## TWF1 (Twinfilin actin binding protein 1) in Chlorocebus sabaeus

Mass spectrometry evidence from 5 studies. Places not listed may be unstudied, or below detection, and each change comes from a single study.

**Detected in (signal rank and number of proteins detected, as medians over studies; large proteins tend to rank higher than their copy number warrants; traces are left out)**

* Vero E6 cells	#710 of 5100 (2 studies, 190 to 1200)
* Vero E6 cells (Chlorocebus sabaeus with Severe acute respiratory syndrome coronavirus 2)	#930 of 4300 (4 studies, 170 to 1600)
* COS-7 cells	#1600 of 7900 (1 study)